== Drosophila melanogaster Probable serine hydrolase (kraken) [O18391] ==

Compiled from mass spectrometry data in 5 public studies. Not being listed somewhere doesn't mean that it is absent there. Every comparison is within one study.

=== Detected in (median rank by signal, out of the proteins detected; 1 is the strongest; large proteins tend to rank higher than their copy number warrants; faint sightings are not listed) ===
midgut — #1500 of 2400 (1 study)
S2R+ cells — #2400 of 4200 (1 study)
testis — #3300 of 5700 (1 study)

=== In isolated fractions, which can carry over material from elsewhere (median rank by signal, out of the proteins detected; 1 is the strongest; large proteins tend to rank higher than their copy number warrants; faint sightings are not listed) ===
L2-4 cells, cytoplasm — #750 of 3300 (1 study)

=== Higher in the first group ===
fat body of third instar Drosophila melanogaster larvae; POLγ exonuclease-deficient mtDNA mutator vs tamas wild-type control: 2.1× (n=4)

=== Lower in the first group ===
midguts of w1118 Drosophila melanogaster animals; 0 h RPF vs -4 h RPF: 1.6× (n=4)